Gallus gallus ASPH – Asp-B-Hydro_N domain-containing protein

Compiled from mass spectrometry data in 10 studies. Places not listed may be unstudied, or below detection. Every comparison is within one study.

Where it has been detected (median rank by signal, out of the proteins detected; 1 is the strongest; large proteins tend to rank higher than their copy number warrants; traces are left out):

embryonic fibroblasts: rank 180 of 2300 (1 study)
liver: rank 860 of 3300 (2 studies, 560 to 1200)
chondrogenic micromass culture: rank 1300 of 5900 (1 study)
skeletal muscle: rank 590 of 1000 (1 study)
midbrain: rank 1500 of 5800 (1 study)
brain: rank 1600 of 6300 (1 study)
bursa of Fabricius (Gallus gallus with Reticuloendotheliosis virus): rank 1800 of 5600 (1 study)
DT40 cells: rank 2200 of 6100 (1 study)

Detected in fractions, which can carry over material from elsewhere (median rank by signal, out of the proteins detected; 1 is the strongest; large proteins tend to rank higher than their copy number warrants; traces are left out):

pectoralis major muscle, sarcoplasmic reticulum: rank 350 of 1700 (1 study)

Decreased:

day 6 vs day 1 of chondrogenic culture [chondrogenic micromass cultures from chicken embryonic limb bud chondroprogenitor cells]: 2.1-fold (n=3)

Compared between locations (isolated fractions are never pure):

migrasomes (collagen) vs cell body [Gallus gallus embryo cells]: 5.5-fold higher (n=3)
migrasomes (trypsin) vs cell body [Gallus gallus embryo cells]: 4.8-fold higher (n=2)